**Glycine max GLYMA_20G147600 Seed maturation protein PM25**

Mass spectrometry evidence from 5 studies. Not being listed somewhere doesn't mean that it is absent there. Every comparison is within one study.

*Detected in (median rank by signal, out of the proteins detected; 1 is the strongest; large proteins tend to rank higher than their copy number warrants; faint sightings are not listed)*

tempeh (microbial community with Glycine max) | no. 24 of 1100 (1 study)
tofu | no. 45 of 1300 (1 study)
soy milk | no. 27 of 160 (1 study)
miso (microbial community with Glycine max) | no. 97 of 1200 (1 study)
root | no. 1600 of 5500 (1 study)
radicle | no. 1400 of 3100 (1 study)

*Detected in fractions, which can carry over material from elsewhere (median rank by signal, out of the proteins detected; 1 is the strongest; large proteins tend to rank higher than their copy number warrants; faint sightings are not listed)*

seed, protein isolate | no. 27 of 220 (1 study)

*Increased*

50 mM CaCl2 vs water [radicles of germinating soybean seeds]: 3.4× (n=3)